galt (Galactose-1-phosphate uridylyltransferase), Danio rerio

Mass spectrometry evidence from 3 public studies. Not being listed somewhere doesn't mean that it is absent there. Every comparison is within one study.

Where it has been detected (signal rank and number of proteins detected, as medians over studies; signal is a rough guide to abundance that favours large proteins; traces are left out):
- sperm [rank 1700 of 4700 (1 study)]
- PAC2 cells [rank 2700 of 6400 (1 study)]
- embryo [rank 2400 of 3800 (1 study)]